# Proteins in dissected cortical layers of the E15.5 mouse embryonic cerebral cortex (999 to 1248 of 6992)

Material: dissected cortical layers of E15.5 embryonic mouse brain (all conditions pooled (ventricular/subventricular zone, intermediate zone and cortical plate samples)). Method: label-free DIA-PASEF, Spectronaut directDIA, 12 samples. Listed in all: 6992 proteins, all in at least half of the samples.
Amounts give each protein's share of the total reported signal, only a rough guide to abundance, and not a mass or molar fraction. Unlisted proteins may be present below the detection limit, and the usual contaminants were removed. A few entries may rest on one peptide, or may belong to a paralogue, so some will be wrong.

| gene | accession | protein name | abundance (%) |
| --- | --- | --- | --- |
| Rbm4b | Q8VE92 | RNA-binding protein 4B | 0.017 |
| Thop1 | A0A0R4IZY0 | Thimet oligopeptidase | 0.017 |
| Sec24c | A0A286YDI8 | Sec24-related gene family, member C (S. cerevisiae) | 0.017 |
| Kif21b | F8VQE2 | Kinesin-like protein KIF21B | 0.017 |
| Rpl31 | P62900 | Large ribosomal subunit protein eL31 | 0.016 |
| Abcb6 | Q9DC29 | ATP-binding cassette sub-family B member 6 | 0.016 |
| Lsm4 | Q9QXA5 | U6 snRNA-associated Sm-like protein LSm4 | 0.016 |
| Rab14 | Q91V41 | Ras-related protein Rab-14 | 0.016 |
| Mcm4 | P49717 | DNA replication licensing factor MCM4 | 0.016 |
| Eif3d | O70194 | Eukaryotic translation initiation factor 3 subunit D | 0.016 |
| Ncapg | E9PWG6 | Non-SMC condensin I complex, subunit G | 0.016 |
| Plxna4 | Q80UG2 | Plexin-A4 | 0.016 |
| Prpf6 | Q91YR7 | Pre-mRNA-processing factor 6 | 0.016 |
| Ap3b2 | Q9JME5 | AP-3 complex subunit beta-2 | 0.016 |
| Prkdc | P97313 | DNA-dependent protein kinase catalytic subunit | 0.016 |
| Eps15l1 | Q60902 | Epidermal growth factor receptor substrate 15-like 1 | 0.016 |
| Mars1 | E9QB02 | Methionine--tRNA ligase, cytoplasmic | 0.016 |
| Fmnl2 | A2AQW2 | Formin-like protein 2 | 0.016 |
| Ddx21 | Q9JIK5 | Nucleolar RNA helicase 2 | 0.016 |
| Naa15 | G3X8Y3 | N-alpha-acetyltransferase 15, NatA auxiliary subunit | 0.016 |
| Lzic | Q8K3C3 | Protein LZIC | 0.016 |
| Prdx3 | P20108 | Thioredoxin-dependent peroxide reductase, mitochondrial | 0.016 |
| Dync1i2 | Q3TPJ8 | Cytoplasmic dynein 1 intermediate chain 2 | 0.016 |
| Mcph1 | Q7TT79 | Microcephalin | 0.016 |
| Lonp1 | Q8CGK3 | Lon protease homolog, mitochondrial | 0.016 |
| Tmx1 | Q8VBT0 | Thioredoxin-related transmembrane protein 1 | 0.016 |
| Ppp2r5e | Q61151 | Serine/threonine-protein phosphatase 2A 56 kDa regulatory subunit epsilon isoform | 0.016 |
| Txndc17 | Q9CQM5 | Thioredoxin domain-containing protein 17 | 0.016 |
| Rap1gap2 | Q5SVL6 | Rap1 GTPase-activating protein 2 | 0.016 |
| Ina | P46660 | Alpha-internexin | 0.016 |
| Dynll2 | Q9D0M5 | Dynein light chain 2, cytoplasmic | 0.016 |
| Aldh18a1 | Q9Z110 | Delta-1-pyrroline-5-carboxylate synthase | 0.016 |
| Paip1 | F6Y616 | Polyadenylate-binding protein-interacting protein 1 | 0.016 |
| Rab3d | P35276 | Ras-related protein Rab-3D | 0.016 |
| Cops3 | O88543 | COP9 signalosome complex subunit 3 | 0.016 |
| Sec23b | Q9D662 | Protein transport protein Sec23B | 0.016 |
| Rlbp1 | Q9Z275 | Retinaldehyde-binding protein 1 | 0.016 |
| Lrpap1 | P55302 | Alpha-2-macroglobulin receptor-associated protein | 0.016 |
| Cpsf2 | O35218 | Cleavage and polyadenylation specificity factor subunit 2 | 0.016 |
| Prdx4 | O08807 | Peroxiredoxin-4 | 0.016 |
| Klc1 | A0A5F8MPZ2 | Kinesin light chain | 0.016 |
| Psme2 | P97372 | Proteasome activator complex subunit 2 | 0.016 |
| Acad9 | Q8JZN5 | Complex I assembly factor ACAD9, mitochondrial | 0.016 |
| Ube3a | O08759 | Ubiquitin-protein ligase E3A | 0.016 |
| Srp54 | P14576 | Signal recognition particle subunit SRP54 | 0.016 |
| Brox | Q8K2Q7 | BRO1 domain-containing protein BROX | 0.016 |
| Pycr2 | Q922Q4 | Pyrroline-5-carboxylate reductase 2 | 0.016 |
| Por | P37040 | NADPH--cytochrome P450 reductase | 0.016 |
| Eif6 | O55135 | Eukaryotic translation initiation factor 6 | 0.016 |
| Cap2 | Q9CYT6 | Adenylyl cyclase-associated protein 2 | 0.016 |
| Tmed10 | Q9D1D4 | Transmembrane emp24 domain-containing protein 10 | 0.016 |
| Hadha | Q8BMS1 | Trifunctional enzyme subunit alpha, mitochondrial | 0.016 |
| Btaf1 | E9QAE3 | B-TFIID TATA-box-binding protein-associated factor 1 | 0.016 |
| Sar1a | Q99JZ4 | GTP-binding protein SAR1a | 0.016 |
| Ndufb2 | Q9CPU2 | NADH dehydrogenase [ubiquinone] 1 beta subcomplex subunit 2, mitochondrial | 0.016 |
| Dnm2 | G3X9G4 | Dynamin GTPase | 0.016 |
| Ctps2 | P70303 | CTP synthase 2 | 0.016 |
| Slc25a22 | Q9D6M3 | Mitochondrial glutamate carrier 1 | 0.016 |
| Kif2a | P28740 | Kinesin-like protein KIF2A | 0.016 |
| Idi1 | P58044 | Isopentenyl-diphosphate Delta-isomerase 1 | 0.016 |
| Fnbp1l | E9PUK3 | Formin-binding protein 1-like | 0.016 |
| Tbcd | Q8BYA0 | Tubulin-specific chaperone D | 0.016 |
| Cad | B2RQC6 | Multifunctional protein CAD | 0.015 |
| Cand2 | Q6ZQ73 | Cullin-associated NEDD8-dissociated protein 2 | 0.015 |
| Vbp1 | P61759 | Prefoldin subunit 3 | 0.015 |
| Fkbp2 | P45878 | Peptidyl-prolyl cis-trans isomerase FKBP2 | 0.015 |
| Rangap1 | P46061 | Ran GTPase-activating protein 1 | 0.015 |
| Elavl1 | P70372 | ELAV-like protein 1 | 0.015 |
| Ctbp2 | Q91YZ2 | C-terminal-binding protein 2 | 0.015 |
| Usp14 | Q9JMA1 | Ubiquitin carboxyl-terminal hydrolase 14 | 0.015 |
| Dlgap4 | B1AZP2 | Disks large-associated protein 4 | 0.015 |
| Mapre2 | E9Q6X0 | Microtubule-associated protein RP/EB family member 2 | 0.015 |
| Macroh2a1 | Q9QZQ8 | Core histone macro-H2A.1 | 0.015 |
| Phpt1 | Q9DAK9 | 14 kDa phosphohistidine phosphatase | 0.015 |
| Zbtb18 | Q9WUK6 | Zinc finger and BTB domain-containing protein 18 | 0.015 |
| Spr | Q91XH5 | Sepiapterin reductase | 0.015 |
| Pdcd4 | Q61823 | Programmed cell death protein 4 | 0.015 |
| Ndufb6 | Q3UIU2 | NADH dehydrogenase [ubiquinone] 1 beta subcomplex subunit 6 | 0.015 |
| Ipo4 | Q8VI75 | Importin-4 | 0.015 |
| Ppp1r14b | Q62084 | Protein phosphatase 1 regulatory subunit 14B | 0.015 |
| Qki | Q9QYS9 | KH domain-containing RNA-binding protein QKI | 0.015 |
| Elavl4 | Q61701 | ELAV-like protein 4 | 0.015 |
| Dctn1 | O08788 | Dynactin subunit 1 | 0.015 |
| Gnas | Q6R0H7 | Guanine nucleotide-binding protein G(s) subunit alpha isoforms XLas | 0.015 |
| Gmfb | Q9CQI3 | Glia maturation factor beta | 0.015 |
| Snx3 | O70492 | Sorting nexin-3 | 0.015 |
| Ncstn | P57716 | Nicastrin | 0.015 |
| Emd | O08579 | Emerin | 0.015 |
| Gcn1 | E9PVA8 | Stalled ribosome sensor GCN1 | 0.015 |
| Snrpb2 | Q9CQI7 | U2 small nuclear ribonucleoprotein B'' | 0.015 |
| Tfg | Q9Z1A1 | TFG protein | 0.015 |
| Hsd17b12 | O70503 | Very-long-chain 3-oxoacyl-CoA reductase | 0.015 |
| Qars1 | Q8BML9 | Glutamine--tRNA ligase | 0.015 |
| Dclk2 | Q6PGN3 | Serine/threonine-protein kinase DCLK2 | 0.015 |
| Ddx23 | D3Z0M9 | RNA helicase | 0.015 |
| Txndc5 | Q91W90 | Thioredoxin domain-containing protein 5 | 0.015 |
| Dynlrb1 | P62627 | Dynein light chain roadblock-type 1 | 0.015 |
| Rhob | P62746 | Rho-related GTP-binding protein RhoB | 0.015 |
| Atp1b3 | P97370 | Sodium/potassium-transporting ATPase subunit beta-3 | 0.015 |
| Capza1 | Q5RKN9 | F-actin-capping protein subunit alpha | 0.015 |
| Src | P05480 | Proto-oncogene tyrosine-protein kinase Src | 0.015 |
| Ppp1cb | P62141 | Serine/threonine-protein phosphatase PP1-beta catalytic subunit | 0.015 |
| Plaa | P27612 | Phospholipase A-2-activating protein | 0.015 |
| Aacs | Q9D2R0 | Acetoacetyl-CoA synthetase | 0.015 |
| Pdcd6 | P12815 | Programmed cell death protein 6 | 0.015 |
| Tagln2 | Q9WVA4 | Transgelin-2 | 0.015 |
| Ddx46 | Q569Z5 | Probable ATP-dependent RNA helicase DDX46 | 0.015 |
| Lars1 | Q8BMJ2 | Leucine--tRNA ligase, cytoplasmic | 0.015 |
| Pfas | Q5SUR0 | Phosphoribosylformylglycinamidine synthase | 0.015 |
| Chmp5 | Q9D7S9 | Charged multivesicular body protein 5 | 0.015 |
| Ap1m1 | P35585 | AP-1 complex subunit mu-1 | 0.015 |
| Map7d1 | A8Y5P4 | MAP7 domain-containing protein 1 | 0.015 |
| Atp6v1e1 | P50518 | V-type proton ATPase subunit E 1 | 0.015 |
| Coro1a | O89053 | Coronin-1A | 0.015 |
| Dcc | P70211 | Netrin receptor DCC | 0.015 |
| Copz1 | P61924 | Coatomer subunit zeta-1 | 0.015 |
| Mlec | Q6ZQI3 | Malectin | 0.015 |
| Tomm20 | Q9DCC8 | Mitochondrial import receptor subunit TOM20 homolog | 0.015 |
| Atp6v1g1 | Q9CR51 | V-type proton ATPase subunit G 1 | 0.015 |
| Nckap1 | P28660 | Nck-associated protein 1 | 0.015 |
| Bsg | P18572 | Basigin | 0.015 |
| Gprin1 | Q3UNH4 | G protein-regulated inducer of neurite outgrowth 1 | 0.015 |
| Tomm6 | Q9CQN3 | Mitochondrial import receptor subunit TOM6 homolog | 0.014 |
| Rars1 | Q9D0I9 | Arginine--tRNA ligase, cytoplasmic | 0.014 |
| Ube2e3 | P52483 | Ubiquitin-conjugating enzyme E2 E3 | 0.014 |
| Sgpl1 | Q8R0X7 | Sphingosine-1-phosphate lyase 1 | 0.014 |
| Rbp1 | Q00915 | Retinol-binding protein 1 | 0.014 |
| Ndufs7 | Q9DC70 | NADH dehydrogenase [ubiquinone] iron-sulfur protein 7, mitochondrial | 0.014 |
| Mpst | Q99J99 | 3-mercaptopyruvate sulfurtransferase | 0.014 |
| Mtch1 | Q791T5 | Mitochondrial carrier homolog 1 | 0.014 |
| Pin1 | Q9QUR7 | Peptidyl-prolyl cis-trans isomerase NIMA-interacting 1 | 0.014 |
| Oxsr1 | Q6P9R2 | Serine/threonine-protein kinase OSR1 | 0.014 |
| Lta4h | P24527 | Leukotriene A-4 hydrolase | 0.014 |
| Gabarapl2 | P60521 | Gamma-aminobutyric acid receptor-associated protein-like 2 | 0.014 |
| Ndufs8 | Q8K3J1 | NADH dehydrogenase [ubiquinone] iron-sulfur protein 8, mitochondrial | 0.014 |
| Pold1 | P52431 | DNA polymerase delta catalytic subunit | 0.014 |
| Irgq | Q8VIM9 | Immunity-related GTPase family Q protein | 0.014 |
| Nrdc | Q8BHG1 | Nardilysin | 0.014 |
| Septin2 | P42208 | Septin-2 | 0.014 |
| Ndufs5 | Q99LY9 | NADH dehydrogenase [ubiquinone] iron-sulfur protein 5 | 0.014 |
| Ckm | P07310 | Creatine kinase M-type | 0.014 |
| Slc25a1 | Q8JZU2 | Tricarboxylate transport protein, mitochondrial | 0.014 |
| Ndufab1 | Q9CR21 | Acyl carrier protein, mitochondrial | 0.014 |
| Trp53i11 | Q4QQM4 | Tumor protein p53-inducible protein 11 | 0.014 |
| Celf1 | P28659 | CUGBP Elav-like family member 1 | 0.014 |
| Xpo1 | Q6P5F9 | Exportin-1 | 0.014 |
| Ergic1 | Q9DC16 | Endoplasmic reticulum-Golgi intermediate compartment protein 1 | 0.014 |
| Itsn1 | E9Q0N0 | Intersectin-1 | 0.014 |
| Arcn1 | Q5XJY5 | Coatomer subunit delta | 0.014 |
| Eif2a | Q8BJW6 | Eukaryotic translation initiation factor 2A | 0.014 |
| Sf3b6 | P59708 | Splicing factor 3B subunit 6 | 0.014 |
| Praf2 | Q9JIG8 | PRA1 family protein 2 | 0.014 |
| Ppp2r2a | Q6P1F6 | Serine/threonine-protein phosphatase 2A 55 kDa regulatory subunit B alpha isoform | 0.014 |
| Ints11 | Q9CWS4 | Integrator complex subunit 11 | 0.014 |
| Sod2 | P09671 | Superoxide dismutase [Mn], mitochondrial | 0.014 |
| Mrpl12 | Q9DB15 | Large ribosomal subunit protein bL12m | 0.014 |
| Acbd3 | Q8BMP6 | Golgi resident protein GCP60 | 0.014 |
| Rcc1 | Q8VE37 | Regulator of chromosome condensation | 0.014 |
| Prkar2b | P31324 | cAMP-dependent protein kinase type II-beta regulatory subunit | 0.014 |
| Timm50 | Q9D880 | Mitochondrial import inner membrane translocase subunit TIM50 | 0.014 |
| Galk1 | Q9R0N0 | Galactokinase | 0.014 |
| Sec23a | Q01405 | Protein transport protein Sec23A | 0.014 |
| Nucb1 | Q02819 | Nucleobindin-1 | 0.014 |
| Lmf2 | Q8C3X8 | Lipase maturation factor 2 | 0.014 |
| Ier3ip1 | Q9CR20 | Immediate early response 3-interacting protein 1 | 0.014 |
| Dnaja1 | P63037 | DnaJ homolog subfamily A member 1 | 0.014 |
| Mob4 | Q6PEB6 | MOB-like protein phocein | 0.014 |
| Clip2 | Q9Z0H8 | CAP-Gly domain-containing linker protein 2 | 0.014 |
| Tpr | F6ZDS4 | Nucleoprotein TPR | 0.014 |
| Ik | Q9Z1M8 | Protein Red | 0.014 |
| Ubqln2 | Q9QZM0 | Ubiquilin-2 | 0.014 |
| Nup214 | Q80U93 | Nuclear pore complex protein Nup214 | 0.014 |
| Alyref | O08583 | THO complex subunit 4 | 0.014 |
| Msh6 | P54276 | DNA mismatch repair protein Msh6 | 0.014 |
| Clns1a | Q923F1 | Chloride channel, nucleotide sensitive 1A | 0.014 |
| Igsf3 | Q6ZQA6 | Immunoglobulin superfamily member 3 | 0.014 |
| Atp6v1h | Q8BVE3 | V-type proton ATPase subunit H | 0.014 |
| Ak3 | Q9WTP7 | GTP:AMP phosphotransferase AK3, mitochondrial | 0.014 |
| Rbx1 | P62878 | E3 ubiquitin-protein ligase RBX1 | 0.014 |
| Hnrnpul2 | Q00PI9 | Heterogeneous nuclear ribonucleoprotein U-like protein 2 | 0.014 |
| Q91V76 | Q91V76 | Ester hydrolase C11orf54 homolog | 0.014 |
| Myh9 | Q8VDD5 | Myosin-9 | 0.014 |
| Gstm5 | P48774 | Glutathione S-transferase Mu 5 | 0.014 |
| Nos1 | Q9Z0J4 | Nitric oxide synthase 1 | 0.014 |
| Rprd1b | Q9CSU0 | Regulation of nuclear pre-mRNA domain-containing protein 1B | 0.014 |
| Upf1 | Q9EPU0 | Regulator of nonsense transcripts 1 | 0.014 |
| Bpnt2 | Q80V26 | Golgi-resident adenosine 3',5'-bisphosphate 3'-phosphatase | 0.014 |
| Ndufaf2 | Q59J78 | NADH dehydrogenase [ubiquinone] 1 alpha subcomplex assembly factor 2 | 0.014 |
| Dcaf7 | P61963 | DDB1- and CUL4-associated factor 7 | 0.014 |
| Tnrc6c | B7ZC94 | Trinucleotide repeat-containing gene 6C protein | 0.014 |
| Gna13 | P27601 | Guanine nucleotide-binding protein subunit alpha-13 | 0.014 |
| Mtdh | Q80WJ7 | Protein LYRIC | 0.014 |
| Manf | Q9CXI5 | Mesencephalic astrocyte-derived neurotrophic factor | 0.014 |
| Cisd2 | Q9CQB5 | CDGSH iron-sulfur domain-containing protein 2 | 0.014 |
| Psmd4 | O35226 | 26S proteasome non-ATPase regulatory subunit 4 | 0.014 |
| Lsm14b | Q8BM41 | Protein LSM14 homolog B | 0.013 |
| Atp6v1f | Q9D1K2 | V-type proton ATPase subunit F | 0.013 |
| Sart3 | Q9JLI8 | Spliceosome associated factor 3, U4/U6 recycling protein | 0.013 |
| Idh3g | P70404 | Isocitrate dehydrogenase [NAD] subunit gamma 1, mitochondrial | 0.013 |
| Tnpo3 | Q6P2B1 | Transportin-3 | 0.013 |
| Pfkl | P12382 | ATP-dependent 6-phosphofructokinase, liver type | 0.013 |
| Lap3 | Q9CPY7 | Cytosol aminopeptidase | 0.013 |
| Csnk2a1 | Q60737 | Casein kinase II subunit alpha | 0.013 |
| Wbp2 | P97765 | WW domain-binding protein 2 | 0.013 |
| Smarce1 | O54941 | SWI/SNF-related matrix-associated actin-dependent regulator of chromatin subfamily E member 1 | 0.013 |
| Nudt3 | Q9JI46 | Diphosphoinositol polyphosphate phosphohydrolase 1 | 0.013 |
| Galnt2 | Q6PB93 | Polypeptide N-acetylgalactosaminyltransferase 2 | 0.013 |
| Ank3 | S4R2K9 | Ankyrin-3 | 0.013 |
| Shmt1 | P50431 | Serine hydroxymethyltransferase, cytosolic | 0.013 |
| Kras | P32883 | GTPase KRas | 0.013 |
| Kpna3 | O35344 | Importin subunit alpha-4 | 0.013 |
| Trap1 | Q9CQN1 | Heat shock protein 75 kDa, mitochondrial | 0.013 |
| Ndufb5 | Q9CQH3 | NADH dehydrogenase [ubiquinone] 1 beta subcomplex subunit 5, mitochondrial | 0.013 |
| Lypla2 | Q9WTL7 | Acyl-protein thioesterase 2 | 0.013 |
| Adrm1 | Q9JKV1 | Proteasomal ubiquitin receptor ADRM1 | 0.013 |
| Sucla2 | Q9Z2I9 | Succinate--CoA ligase [ADP-forming] subunit beta, mitochondrial | 0.013 |
| Smarcd1 | Q61466 | SWI/SNF-related matrix-associated actin-dependent regulator of chromatin subfamily D member 1 | 0.013 |
| Ndufs4 | Q9CXZ1 | NADH dehydrogenase [ubiquinone] iron-sulfur protein 4, mitochondrial | 0.013 |
| Sec61a2 | Q9JLR1 | Protein transport protein Sec61 subunit alpha isoform 2 | 0.013 |
| Glrx5 | Q80Y14 | Glutaredoxin-related protein 5, mitochondrial | 0.013 |
| Smc4 | Q8CG47 | Structural maintenance of chromosomes protein 4 | 0.013 |
| Wasf1 | Q8R5H6 | Actin-binding protein WASF1 | 0.013 |
| Polr2b | Q8CFI7 | DNA-directed RNA polymerase II subunit RPB2 | 0.013 |
| Sec22b | O08547 | Vesicle-trafficking protein SEC22b | 0.013 |
| Stoml2 | Q99JB2 | Stomatin-like protein 2, mitochondrial | 0.013 |
| Farsa | Q8C0C7 | Phenylalanine--tRNA ligase alpha subunit | 0.013 |
| Cab39 | Q06138 | Calcium-binding protein 39 | 0.013 |
| Kctd12 | Q6WVG3 | BTB/POZ domain-containing protein KCTD12 | 0.013 |
| Arhgef2 | Q60875 | Rho guanine nucleotide exchange factor 2 | 0.013 |
| Fam98b | Q80VD1 | Protein FAM98B | 0.013 |
| Ap1b1 | O35643 | AP-1 complex subunit beta-1 | 0.013 |
| Ftl1 | Q9CPX4 | Ferritin | 0.013 |
| Cdc5l | Q6A068 | Cell division cycle 5-like protein | 0.013 |
| Scamp1 | Q8K021 | Secretory carrier-associated membrane protein 1 | 0.013 |
| Rap2b | P61226 | Ras-related protein Rap-2b | 0.013 |
| Gna11 | P21278 | Guanine nucleotide-binding protein subunit alpha-11 | 0.013 |
| Sarm1 | Q6PDS3 | NAD(+) hydrolase SARM1 | 0.013 |
| Clasp1 | A0A087WQ31 | CLIP-associating protein 1 | 0.013 |
| Thoc6 | Q5U4D9 | THO complex subunit 6 homolog | 0.013 |
| Rps24 | P62849 | Small ribosomal subunit protein eS24 | 0.013 |
| Herc1 | E9PZP8 | HECT and RLD domain-containing E3 ubiquitin protein ligase family member 1 | 0.013 |
| Vps4a | Q8VEJ9 | Vacuolar protein sorting-associated protein 4A | 0.013 |
| Tia1 | P52912 | Cytotoxic granule associated RNA binding protein TIA1 | 0.013 |
| Smc2 | Q8CG48 | Structural maintenance of chromosomes protein 2 | 0.013 |
| Pcyox1l | Q8C7K6 | Prenylcysteine oxidase 1-like | 0.013 |
| Hadh | Q61425 | Hydroxyacyl-coenzyme A dehydrogenase, mitochondrial | 0.013 |
| Cisd1 | Q91WS0 | CDGSH iron-sulfur domain-containing protein 1 | 0.013 |
| Idh3b | Q91VA7 | Isocitrate dehydrogenase | 0.013 |
| Rab12 | P35283 | Ras-related protein Rab-12 | 0.013 |
| Btf3 | Q64152 | Transcription factor BTF3 | 0.013 |